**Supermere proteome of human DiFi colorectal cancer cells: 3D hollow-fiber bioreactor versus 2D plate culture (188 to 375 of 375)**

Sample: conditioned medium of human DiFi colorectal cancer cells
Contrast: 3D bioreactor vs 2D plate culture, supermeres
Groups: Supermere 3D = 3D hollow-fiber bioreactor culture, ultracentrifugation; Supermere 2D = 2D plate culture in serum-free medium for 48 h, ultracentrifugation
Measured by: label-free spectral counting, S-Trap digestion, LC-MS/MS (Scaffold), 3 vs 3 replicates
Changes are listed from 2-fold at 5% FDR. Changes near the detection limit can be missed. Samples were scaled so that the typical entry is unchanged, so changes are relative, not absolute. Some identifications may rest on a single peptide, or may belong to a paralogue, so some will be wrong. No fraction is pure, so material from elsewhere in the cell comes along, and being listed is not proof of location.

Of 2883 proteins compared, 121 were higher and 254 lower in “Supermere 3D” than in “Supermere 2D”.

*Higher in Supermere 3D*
GAA (Lysosomal alpha-glucosidase): 3.1-fold, 3/3 agree; HSPE1 (10 kDa heat shock protein, mitochondrial): 3-fold, 3/3 agree; PLXNA1 (Plexin-A1): 2.9-fold, 3/3 agree; PRKCSH (Glucosidase 2 subunit beta): 2.9-fold, 3/3 agree; CEACAM5 (Cell adhesion molecule CEACAM5): 2.9-fold, 3/3 agree; LDHA (L-lactate dehydrogenase A chain): 2.9-fold, 3/3 agree; PFAS (Phosphoribosylformylglycinamidine synthase): 2.8-fold, 3/3 agree; TPI1 (Triosephosphate isomerase): 2.8-fold, 3/3 agree; PDIA4 (Protein disulfide-isomerase A4): 2.7-fold, 3/3 agree; MDH2 (Malate dehydrogenase, mitochondrial): 2.7-fold, 3/3 agree; P4HB (Protein disulfide-isomerase): 2.7-fold, 3/3 agree; ALDOC (Fructose-bisphosphate aldolase C): 2.7-fold, 3/3 agree; FAH (Fumarylacetoacetase): 2.7-fold, 3/3 agree; TKT (Transketolase): 2.7-fold, 3/3 agree; ERBB3 (Receptor tyrosine-protein kinase erbB-3): 2.6-fold, 3/3 agree; APLP2 (Amyloid beta precursor like protein 2): 2.6-fold, 3/3 agree; GOT2 (Aspartate aminotransferase, mitochondrial): 2.6-fold, 3/3 agree; FH (Fumarate hydratase, mitochondrial): 2.6-fold, 3/3 agree.
PTPRF (Receptor-type tyrosine-protein phosphatase F): 2.6-fold, 3/3 agree; TPM4 (Tropomyosin alpha-4 chain): 2.6-fold, 3/3 agree; ERO1A (ERO1-like protein alpha): 2.5-fold, 3/3 agree; TPM1 (Tropomyosin alpha-1 chain): 2.5-fold, 3/3 agree; HEPH (Hephaestin): 2.5-fold, 3/3 agree; GNS (N-acetylglucosamine-6-sulfatase): 2.5-fold, 3/3 agree; DPEP1 (Dipeptidase 1): 2.5-fold, 3/3 agree; KRT19 (Keratin, type I cytoskeletal 19): 2.4-fold, 3/3 agree; GSS (Glutathione synthetase): 2.4-fold, 3/3 agree; LAMC1 (Laminin subunit gamma-1): 2.4-fold, 3/3 agree; ENO1 (Alpha-enolase): 2.4-fold, 3/3 agree; GNPDA1 (Glucosamine-6-phosphate deaminase 1): 2.3-fold, 3/3 agree; GSR (Glutathione reductase, mitochondrial): 2.3-fold, 3/3 agree; TPM3 (Tropomyosin alpha-3 chain): 2.3-fold, 3/3 agree; KTN1 (Kinectin): 2.3-fold, 3/3 agree; IDH1 (Isocitrate dehydrogenase [NADP] cytoplasmic): 2.2-fold, 3/3 agree; MDH1 (Malate dehydrogenase, cytoplasmic): 2.2-fold, 3/3 agree; HEXB (Beta-hexosaminidase subunit beta): 2.2-fold, 3/3 agree.
EGFR (Epidermal growth factor receptor): 2.2-fold, 3/3 agree; PGAM1 (Phosphoglycerate mutase 1): 2.2-fold, 3/3 agree; NPEPPS (Puromycin-sensitive aminopeptidase): 2.2-fold, 3/3 agree; GDI1 (Rab GDP dissociation inhibitor alpha): 2.1-fold, 3/3 agree; TXNRD1 (Thioredoxin reductase 1, cytoplasmic): 2.1-fold, 3/3 agree.

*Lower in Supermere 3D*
AP1M2 (AP-1 complex subunit mu-2): 6.4-fold, 3/3 agree; CDC37 (Hsp90 co-chaperone Cdc37): 6.4-fold, 3/3 agree; KARS1 (Lysine--tRNA ligase): 6.3-fold, 3/3 agree; EIF3L (Eukaryotic translation initiation factor 3 subunit L): 6-fold, 3/3 agree; GALNT12 (Polypeptide N-acetylgalactosaminyltransferase 12): 6-fold, 3/3 agree; DDX1 (ATP-dependent RNA helicase DDX1): 6-fold, 3/3 agree; SEC23B (Protein transport protein Sec23B): 6-fold, 3/3 agree; QARS1 (Glutamine--tRNA ligase): 5.8-fold, 3/3 agree; MTHFD1 (C-1-tetrahydrofolate synthase, cytoplasmic): 5.8-fold, 3/3 agree.
HCFC1 (Host cell factor 1): 5.8-fold, 3/3 agree; HNRNPAB (Heterogeneous nuclear ribonucleoprotein A/B): 5.8-fold, 3/3 agree; EXT1 (Exostosin-1): 5.7-fold, 3/3 agree; HNRNPA2B1 (Heterogeneous nuclear ribonucleoproteins A2/B1): 5.5-fold, 3/3 agree; ALDH9A1 (4-trimethylaminobutyraldehyde dehydrogenase): 5.4-fold, 3/3 agree; COPG1 (Coatomer subunit gamma-1): 5.4-fold, 3/3 agree; SOD3 (Extracellular superoxide dismutase [Cu-Zn]): 5.3-fold, 3/3 agree; U2AF2 (Splicing factor U2AF 65 kDa subunit): 5.2-fold, 3/3 agree; NAA25 (N-alpha-acetyltransferase 25, NatB auxiliary subunit): 5.2-fold, 3/3 agree.
SEC23A (Protein transport protein Sec23A): 5-fold, 3/3 agree; NARS1 (Asparagine--tRNA ligase, cytoplasmic): 4.9-fold, 3/3 agree; EIF3C (Eukaryotic translation initiation factor 3 subunit C): 4.9-fold, 3/3 agree; KPNA1 (Importin subunit alpha-5): 4.8-fold, 3/3 agree; NAP1L4 (Nucleosome assembly protein 1-like 4): 4.8-fold, 3/3 agree; PPT1 (Palmitoyl-protein thioesterase 1): 4.8-fold, 3/3 agree; PAFAH1B1 (Platelet-activating factor acetylhydrolase IB subunit beta): 4.7-fold, 3/3 agree; SF3B3 (Splicing factor 3B subunit 3): 4.6-fold, 3/3 agree; ARHGAP1 (Rho GTPase-activating protein 1): 4.6-fold, 3/3 agree.
QPCT (Glutaminyl-peptide cyclotransferase): 4.6-fold, 3/3 agree; CTNNB1 (Catenin beta-1): 4.5-fold, 3/3 agree; VPS35 (Vacuolar protein sorting-associated protein 35): 4.4-fold, 3/3 agree; PRSS22 (Brain-specific serine protease 4): 4.4-fold, 3/3 agree; CCT6A (T-complex protein 1 subunit zeta): 4.4-fold, 3/3 agree; SERPINH1 (Serpin H1): 4.2-fold, 3/3 agree; CSE1L (Exportin-2): 4.2-fold, 3/3 agree; NAPRT (Nicotinate phosphoribosyltransferase): 4.2-fold, 3/3 agree; TFRC (Transferrin receptor protein 1): 4.1-fold, 3/3 agree.
SUPT16H (FACT complex subunit SPT16): 4.1-fold, 3/3 agree; CCT7 (T-complex protein 1 subunit eta): 3.9-fold, 3/3 agree; VPS26A (Vacuolar protein sorting-associated protein 26A): 3.9-fold, 3/3 agree; CCT4 (T-complex protein 1 subunit delta): 3.9-fold, 3/3 agree; RARS1 (Arginine--tRNA ligase, cytoplasmic): 3.7-fold, 3/3 agree; IPO5 (Importin-5): 3.7-fold, 3/3 agree; SEC24C (Protein transport protein Sec24C): 3.7-fold, 3/3 agree; HNRNPF (Heterogeneous nuclear ribonucleoprotein F): 3.6-fold, 3/3 agree; PCNA (Proliferating cell nuclear antigen): 3.6-fold, 3/3 agree.
CCT2 (T-complex protein 1 subunit beta): 3.6-fold, 3/3 agree; RNASE1 (Ribonuclease pancreatic): 3.5-fold, 3/3 agree; NPLOC4 (Nuclear protein localization protein 4 homolog): 3.5-fold, 3/3 agree; CTSV (Cathepsin L2): 3.4-fold, 3/3 agree; NPNT (Nephronectin): 3.4-fold, 3/3 agree; EIF3B (Eukaryotic translation initiation factor 3 subunit B): 3.3-fold, 3/3 agree; PRMT1 (Protein arginine N-methyltransferase 1): 3.3-fold, 3/3 agree; GLA (Alpha-galactosidase A): 3.2-fold, 3/3 agree; HNRNPR (Heterogeneous nuclear ribonucleoprotein R): 3.2-fold, 3/3 agree.
XRN2 (5'-3' exoribonuclease 2): 3-fold, 3/3 agree; USP14 (Ubiquitin carboxyl-terminal hydrolase 14): 2.9-fold, 3/3 agree; FBP1 (Fructose-1,6-bisphosphatase 1): 2.9-fold, 3/3 agree; SND1 (Staphylococcal nuclease domain-containing protein 1): 2.8-fold, 3/3 agree; IPO7 (Importin-7): 2.8-fold, 3/3 agree; XPO1 (Exportin-1): 2.7-fold, 3/3 agree; NUDT21 (Cleavage and polyadenylation specificity factor subunit 5): 2.7-fold, 3/3 agree; PA2G4 (Proliferation-associated protein 2G4): 2.5-fold, 3/3 agree; TLN1 (Talin-1): 2.5-fold, 3/3 agree.
HNRNPD (Heterogeneous nuclear ribonucleoprotein D0): 2.4-fold, 3/3 agree; FKBP4 (Peptidyl-prolyl cis-trans isomerase FKBP4): 2.3-fold, 3/3 agree; TPP2 (Tripeptidyl-peptidase 2): 2.3-fold, 3/3 agree; CCT8 (T-complex protein 1 subunit theta): 2.1-fold, 3/3 agree; SELENBP1 (Methanethiol oxidase): 2.1-fold, 3/3 agree; GARS1 (Glycine--tRNA ligase): 2-fold, 3/3 agree.

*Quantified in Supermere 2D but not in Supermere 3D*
CUL4B (Cullin-4B): 3/3 replicates; IGFBP4 (Insulin-like growth factor-binding protein 4): 3/3 replicates; SEMA3C (Semaphorin-3C): 3/3 replicates; DDX17 (Probable ATP-dependent RNA helicase DDX17): 3/3 replicates; NOLC1 (Nucleolar and coiled-body phosphoprotein 1): 3/3 replicates; AP1M1 (AP-1 complex subunit mu-1): 3/3 replicates; B3GNT3 (N-acetyllactosaminide beta-1,3-N-acetylglucosaminyltransferase 3): 3/3 replicates; SF3B4 (Splicing factor 3B subunit 4): 3/3 replicates; WDR12 (Ribosome biogenesis protein WDR12): 3/3 replicates; HNRNPDL (Heterogeneous nuclear ribonucleoprotein D-like): 3/3 replicates; PUF60 (Poly(U)-binding-splicing factor PUF60): 3/3 replicates; SETD3 (Actin-histidine N-methyltransferase): 3/3 replicates; CALU (Calumenin): 3/3 replicates; ECPAS (Proteasome adapter and scaffold protein ECM29): 3/3 replicates; PLAU (Urokinase-type plasminogen activator): 3/3 replicates; EIF3E (Eukaryotic translation initiation factor 3 subunit E): 3/3 replicates; OPA1 (Dynamin-like GTPase OPA1, mitochondrial): 3/3 replicates; SWAP70 (Switch-associated protein 70): 3/3 replicates; HDAC2 (Histone deacetylase 2): 3/3 replicates; AP2M1 (AP-2 complex subunit mu): 3/3 replicates; ARRB1 (Beta-arrestin-1): 3/3 replicates; DARS1 (Aspartate--tRNA ligase, cytoplasmic): 3/3 replicates; EIF3A (Eukaryotic translation initiation factor 3 subunit A): 3/3 replicates; DDX6 (Probable ATP-dependent RNA helicase DDX6): 3/3 replicates; NADSYN1 (Glutamine-dependent NAD(+) synthetase): 3/3 replicates.
MTREX (Exosome RNA helicase MTR4): 3/3 replicates; EXOSC7 (Exosome complex component RRP42): 3/3 replicates; EFTUD2 (116 kDa U5 small nuclear ribonucleoprotein component): 3/3 replicates; NAPA (Alpha-soluble NSF attachment protein): 3/3 replicates; B4GALT4 (Beta-1,4-galactosyltransferase 4): 3/3 replicates; RNASE6 (Ribonuclease K6): 3/3 replicates; ITM2B (Integral membrane protein 2B): 3/3 replicates; MAGOH (Protein mago nashi homolog): 3/3 replicates; B3GNT2 (N-acetyllactosaminide beta-1,3-N-acetylglucosaminyltransferase 2): 3/3 replicates; SEMA3B (Semaphorin-3B): 3/3 replicates; CORO1A (Coronin-1A): 3/3 replicates; ARHGEF7 (Rho guanine nucleotide exchange factor 7): 3/3 replicates; IMPDH2 (Inosine-5'-monophosphate dehydrogenase 2): 3/3 replicates; NUCB2 (Nucleobindin-2): 3/3 replicates; HSPA13 (Heat shock 70 kDa protein 13): 3/3 replicates; ENGASE (Cytosolic endo-beta-N-acetylglucosaminidase): 3/3 replicates; EIF3H (Eukaryotic translation initiation factor 3 subunit H): 3/3 replicates; PAPSS1 (Bifunctional 3'-phosphoadenosine 5'-phosphosulfate synthase 1): 3/3 replicates; SHMT2 (Serine hydroxymethyltransferase, mitochondrial): 3/3 replicates; ABHD14B (Putative protein-lysine deacylase ABHD14B): 3/3 replicates; CSTF1 (Cleavage stimulation factor subunit 1): 3/3 replicates; SCFD1 (Sec1 family domain-containing protein 1): 3/3 replicates; DDX5 (Probable ATP-dependent RNA helicase DDX5): 3/3 replicates; UCHL3 (Ubiquitin carboxyl-terminal hydrolase isozyme L3): 3/3 replicates; PSMD5 (26S proteasome non-ATPase regulatory subunit 5): 3/3 replicates.
TOMM70 (Mitochondrial import receptor subunit TOM70): 3/3 replicates; HS6ST2 (Heparan-sulfate 6-O-sulfotransferase 2): 3/3 replicates; ARCN1 (Coatomer subunit delta): 3/3 replicates; SRSF7 (Serine/arginine-rich splicing factor 7): 3/3 replicates; ART3 (Ecto-ADP-ribosyltransferase 3): 3/3 replicates; SMPD1 (Sphingomyelin phosphodiesterase): 3/3 replicates; DNAJA1 (DnaJ homolog subfamily A member 1): 3/3 replicates; CTBP1 (C-terminal-binding protein 1): 3/3 replicates; L1RE1 (LINE-1 retrotransposable element ORF1 protein): 3/3 replicates; TIMP3 (Metalloproteinase inhibitor 3): 3/3 replicates; RPL6 (Large ribosomal subunit protein eL6): 3/3 replicates; AGO2 (Protein argonaute-2): 3/3 replicates; SMARCC1 (SWI/SNF complex subunit SMARCC1): 3/3 replicates; DYNC1H1 (Cytoplasmic dynein 1 heavy chain 1): 3/3 replicates; SHMT1 (Serine hydroxymethyltransferase, cytosolic): 3/3 replicates; ATXN10 (Ataxin-10): 3/3 replicates; HEBP1 (Heme-binding protein 1): 3/3 replicates; SRPK1 (SRSF protein kinase 1): 3/3 replicates; LRRC59 (Leucine-rich repeat-containing protein 59): 3/3 replicates; ADK (Adenosine kinase): 3/3 replicates; DDT (D-dopachrome decarboxylase): 3/3 replicates; ETHE1 (Persulfide dioxygenase ETHE1, mitochondrial): 3/3 replicates; FAM20B (Glycosaminoglycan xylosylkinase): 3/3 replicates; SUPT6H (Transcription elongation factor SPT6): 3/3 replicates; ADAM9 (Disintegrin and metalloproteinase domain-containing protein 9): 3/3 replicates.
EIF3F (Eukaryotic translation initiation factor 3 subunit F): 3/3 replicates; RTCB (RNA-splicing ligase RtcB homolog): 3/3 replicates; IARS2 (Isoleucine--tRNA ligase, mitochondrial): 3/3 replicates.